## IGLV3-10, Immunoglobulin lambda variable 3-10, Homo sapiens

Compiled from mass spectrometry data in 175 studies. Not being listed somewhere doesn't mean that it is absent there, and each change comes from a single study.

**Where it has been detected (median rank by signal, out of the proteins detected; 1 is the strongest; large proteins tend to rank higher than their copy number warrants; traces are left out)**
* follicular fluid	no. 95 of 980 (1 study)
* tear fluid	no. 200 of 2400 (5 studies, 150 to 1500)
* blood plasma (Homo sapiens with Severe acute respiratory syndrome coronavirus 2)	no. 98 of 290 (1 study)
* blood serum	no. 130 of 400 (17 studies, middle half 110 to 150)
* nasal secretions	no. 260 of 1400 (1 study)
* surgical drain fluid	no. 310 of 1700 (1 study)
* blood plasma	no. 140 of 350 (48 studies, middle half 110 to 180)
* tumor interstitial fluid	no. 370 of 2200 (1 study)
* ocular surface	no. 330 of 1600 (1 study)
* saliva (microbial community with Homo sapiens)	no. 280 of 1100 (1 study)
* feces	no. 220 of 610 (1 study)
* dermal interstitial fluid	no. 320 of 1300 (1 study)
* bronchoalveolar lavage fluid (Homo sapiens with Severe acute respiratory syndrome coronavirus 2)	no. 250 of 720 (1 study)
* amniotic fluid	no. 390 of 1700 (2 studies, 190 to 600)
* head and neck squamous cell carcinoma tumor	no. 910 of 9200 (1 study)
* sonicate fluid	no. 410 of 1900 (2 studies, 120 to 710)
* saliva	no. 280 of 830 (4 studies, 110 to 560)
* synovial fluid	no. 210 of 490 (1 study)
* melanoma	no. 670 of 4800 (1 study)
* gingival crevicular fluid (Homo sapiens with microbial community)	no. 510 of 2500 (1 study)
* cerebrospinal fluid	no. 310 of 870 (15 studies, middle half 240 to 430)
* wound fluid	no. 300 of 750 (1 study)
* urine	no. 440 of 1500 (4 studies, 150 to 660)
* gingival crevicular fluid	no. 340 of 880 (1 study)
* bronchoalveolar lavage fluid	no. 430 of 1400 (4 studies, 79 to 1300)
* aqueous humor	no. 320 of 700 (5 studies, 280 to 530)
* lymph node perfusate	no. 470 of 1500 (1 study)
* blood	no. 440 of 950 (1 study)
* uterine fluid	no. 740 of 2400 (1 study)
* sural nerve	no. 470 of 920 (1 study)
* aortic valve	no. 970 of 3800 (1 study)
* vitreous humor	no. 370 of 560 (3 studies, 84 to 430)
* colorectal tumor	no. 1700 of 10000 (1 study)
* lung tumor	no. 1400 of 6600 (3 studies, 1100 to 1600)
* carotid artery	no. 840 of 2200 (1 study)
* mitral valve	no. 1100 of 3000 (1 study)
* femoral artery	no. 1300 of 3600 (1 study)
* thoracic aorta	no. 1800 of 6800 (1 study)
* breast	no. 1200 of 2600 (1 study)
* carotid atherosclerotic plaque	no. 1600 of 4400 (1 study)
* skin	no. 1500 of 3400 (5 studies, 850 to 2400)
* Burkitt lymphoma tumor	no. 1900 of 4900 (1 study)
* olfactory mucosa	no. 1600 of 3300 (1 study)
* heart	no. 2000 of 4400 (2 studies, 1400 to 2700)
* brain	no. 2500 of 6300 (1 study)
* ovarian tumor	no. 3000 of 8900 (1 study)
* fibroblastic foci	no. 1700 of 2700 (1 study)
* pancreatic tumor	no. 2500 of 5100 (2 studies, 1500 to 3500)
* myocardium	no. 2700 of 6000 (1 study)
* anterior lens capsule	no. 2900 of 5500 (1 study)
* esophagus	no. 3600 of 6000 (1 study)
* lung	no. 4900 of 9800 (2 studies, 3500 to 6200)
* colon goblet cells	no. 4100 of 6800 (1 study)
* medulloblastoma	no. 5200 of 8200 (1 study)
* medulloblastoma tumor	no. 5200 of 8300 (1 study)

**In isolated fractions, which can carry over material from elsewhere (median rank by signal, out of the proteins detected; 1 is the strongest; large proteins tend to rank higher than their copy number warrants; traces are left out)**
* ascites, soluble fraction	no. 48 of 380 (1 study)
* ascites, extracellular vesicles	no. 140 of 2900 (1 study)
* blood plasma, extracellular vesicles	no. 120 of 930 (7 studies, 73 to 620)
* kidney machine perfusate, depleted of abundant proteins	no. 110 of 600 (1 study)
* blood plasma, perchloric acid-soluble fraction	no. 120 of 660 (1 study)
* blood serum, extracellular vesicles (Homo sapiens with Mycobacterium tuberculosis)	no. 100 of 390 (1 study)
* blood serum, extracellular vesicles	no. 130 of 580 (2 studies, 110 to 140)
* blood plasma, depleted of abundant proteins	no. 250 of 2200 (3 studies, 180 to 970)
* cerebrospinal fluid, bead-enriched fraction	no. 210 of 880 (1 study)
* bone marrow, extracellular vesicles	no. 250 of 950 (1 study)
* urine, extracellular vesicles	no. 440 of 2800 (2 studies)
* lung, insoluble fraction	no. 380 of 1400 (1 study)
* breast adipose tissue, extracellular vesicles	no. 660 of 2300 (1 study)

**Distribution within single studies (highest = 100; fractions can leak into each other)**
* fractions of blood plasma: whole 100, extracellular vesicles 86

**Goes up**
* 12 months of age vs 3 months of age — serum from infants in a mother-infant cohort — 1.7× (n=22)
* periprosthetic joint infection vs non-infectious arthroplasty failure — sonicate fluid from arthroplasty components removed at revision surgery from people — 1.7× (n=24)
* CKD stage 3 vs healthy controls — urine of adult people — 14× (n=6)
* CKD stage 5 vs healthy controls — urine of adult people — 19× (n=6)
* reconditioning with whole blood vs decellularized — tissue-engineered human veins — 12× (n=15)

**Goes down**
* adrenocortical tumour vs normal adrenal tissue — adrenal gland tissue from children — 2.1× (n=32)
* neoplastic parenchyma vs histologically healthy acinar parenchyma — microdissected parenchymal regions of pancreas from pancreatic ductal adenocarcinoma patients — 2.5× (n=9)
* abrocitinib 4 weeks vs before treatment, lesional skin — skin tape strips from adults with moderate-to-severe atopic dermatitis, abrocitinib arm — 2.5× (n=11)

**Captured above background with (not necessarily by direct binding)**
* streptolysin O pull-down vs GFP alone, undiluted plasma — Strep-Tactin pull-downs from pooled human blood plasma — 19× (n=3, technical repeats)
* C5a peptidase pull-down vs GFP alone, undiluted plasma — Strep-Tactin pull-downs from pooled human blood plasma — 8.6× (n=3, technical repeats)
* streptolysin O pull-down vs GFP alone, plasma diluted to 50% — Strep-Tactin pull-downs from pooled human blood plasma — 14× (n=3, technical repeats)
* C5a peptidase pull-down vs GFP alone, plasma diluted to 50% — Strep-Tactin pull-downs from pooled human blood plasma — 6× (n=3, technical repeats)
* galectin-3 bead pull-down vs blocked control beads — pull-downs from human tear fluid — 4.6× (n=3)

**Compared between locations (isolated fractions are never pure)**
* EV-rich SEC fraction vs bulk protein SEC fraction — Homo sapiens ascites — 3.4× lower (n=12)
* dermal interstitial fluid vs blood plasma — Homo sapiens — 4.9× lower (n=5)
* subacromial bursa vs supraspinatus tendon — Homo sapiens — 2× lower (n=7)